# N1-Methyl-2-pyridone-5-carboxamide

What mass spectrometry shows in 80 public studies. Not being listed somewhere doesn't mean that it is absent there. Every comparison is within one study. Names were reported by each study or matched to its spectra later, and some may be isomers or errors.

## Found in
- blood plasma (Homo sapiens): 17 studies
- blood serum (Homo sapiens): 9 studies
- urine (Homo sapiens): 8 studies
- blood serum (Mus musculus): 7 studies
- feces (Homo sapiens): 5 studies
- liver (Mus musculus): 5 studies
- heart (Mus musculus): 5 studies
- blood plasma (Mus musculus): 4 studies
- feces (Mus musculus): 3 studies
- breast milk (Homo sapiens): 2 studies
- brain (Mus musculus): 2 studies
- cecal contents (Mus musculus): 2 studies
- colon contents (Mus musculus): 2 studies
- hippocampus (Rattus norvegicus): 2 studies
- right ventricle (Rattus norvegicus): 2 studies
- blood plasma (Rattus norvegicus): 2 studies
- feces (microbial community with Homo sapiens): 2 studies
- blood serum (Canis lupus familiaris): 1 study
- saliva (Homo sapiens): 1 study
- scalp (Homo sapiens): 1 study
- blood serum (Homo sapiens with Plasmodium falciparum): 1 study
- liver (Homo sapiens): 1 study
- thyroid (Homo sapiens): 1 study
- amniotic fluid (Homo sapiens): 1 study
- cerebrospinal fluid (Homo sapiens): 1 study
- HT-1080 cells (Homo sapiens): 1 study
- vitreous humor (Homo sapiens): 1 study
- clear cell renal cell carcinoma (Homo sapiens): 1 study
- kidney (Homo sapiens): 1 study
- placenta (Mus musculus): 1 study
- cecal contents (Mus musculus with Clostridioides difficile): 1 study
- lung (Mus musculus): 1 study
- blood plasma (Mus musculus with Plasmodium chabaudi): 1 study
- cecum (Mus musculus with Escherichia coli): 1 study
- cecum (Mus musculus): 1 study
- embryonic liver (Mus musculus): 1 study
- embryonic cerebrospinal fluid (Mus musculus): 1 study
- colon mucosa (Mus musculus): 1 study
- stomach contents (Mus musculus): 1 study
- proximal small intestine contents (Mus musculus): 1 study
- mid small intestine contents (Mus musculus): 1 study
- distal small intestine contents (Mus musculus): 1 study
- kidney (Mus musculus): 1 study
- spleen (Mus musculus): 1 study
- white adipose tissue (Mus musculus): 1 study
- bronchoalveolar lavage fluid (Mus musculus): 1 study
- cerebral cortex (Mus musculus): 1 study
- gastrocnemius muscle (Mus musculus): 1 study
- cortex (Rattus norvegicus): 1 study
- hypothalamus (Rattus norvegicus): 1 study
- gastrocnemius muscle (Rattus norvegicus): 1 study
- skeletal muscle (vastus lateralis) (Rattus norvegicus): 1 study
- heart (Rattus norvegicus): 1 study
- kidney (Rattus norvegicus): 1 study
- adrenal gland (Rattus norvegicus): 1 study
- colon (Rattus norvegicus): 1 study
- spleen (Rattus norvegicus): 1 study
- ovary (Rattus norvegicus): 1 study
- lung (Rattus norvegicus): 1 study
- small intestine (Rattus norvegicus): 1 study
- liver (Rattus norvegicus): 1 study
- brown adipose tissue (Rattus norvegicus): 1 study
- white adipose tissue (Rattus norvegicus): 1 study
- vena cava (Rattus norvegicus): 1 study
- cultured cells (Veillonella parvula): 1 study
- dental plaque (microbial community with Homo sapiens): 1 study

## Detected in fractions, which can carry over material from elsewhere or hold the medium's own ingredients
- breast milk, fat fraction (Homo sapiens): 1 study
- breast milk, skim fraction (Homo sapiens): 1 study
- cultured cells, culture medium (Veillonella parvula): 1 study

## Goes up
- obesity without neuropathy vs lean controls [blood plasma of obese adults vs blood plasma of lean adults without neuropathy]: 1.6× (n=43)
- Crohn disease vs non-IBD controls [serum of adult people]: 2.1× (n=20)
- Crohn disease vs ulcerative colitis [serum of adult people]: 1.8× (n=20)
- amoxicillin vs vehicle [luminal contents of the cecum of C57BL/6 mice]: 12× (n=6)
- amoxicillin vs vehicle [luminal contents of the colon of C57BL/6 mice]: 4.9× (n=5)
- 48 h vs 6 h of growth in CHG medium [anaerobic liquid cultures of Fusobacterium nucleatum (cells and medium)]: 27× (n=3)
- 48 h vs 6 h of growth in Gifu medium [anaerobic liquid cultures of Fusobacterium nucleatum (cells and medium)]: 19× (n=3)
- amoxicillin vs vehicle [luminal contents of the distal small intestine of C57BL/6 mice]: 2.6× (n=6)
- KPC tumor-bearing vs saline control, young mice [gastrocnemius muscle of young (8-week-old) male mice]: 2.5× (n=5)
- amoxicillin vs vehicle [luminal contents of the mid small intestine of C57BL/6 mice]: 3.2× (n=6)
- monocrotaline with vehicle vs control [right ventricular free wall of adult male rats]: 1.5× (n=10)

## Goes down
- high-dose glucagon infusion 71 h vs before infusion [blood plasma of healthy adults with overweight or obesity]: 1.6× (n=10)
- high-dose glucagon vs placebo, both at 71 h of infusion [blood plasma of healthy adults with overweight or obesity]: 1.7× (n=10)
- Plasmodium chabaudi infection vs uninfected [plasma of female NZO/HILtJ mice]: 1.8× (n=10)
- Plasmodium falciparum malaria vs before infection [serum of children]: 1.9× (n=99)
- specific pathogen free microbiota vs germ-free [feces of adult male C57BL/6 mice]: 5.8× (n=6)
- day 14 vs day 3 post-infection [galea homogenate supernatant from C57BL/6J mice with S. aureus craniotomy infection]: 1.7× (n=5)
- SC144 vs vehicle, both in monocrotaline rats [right ventricular free wall of adult male rats]: 2.1× (n=10)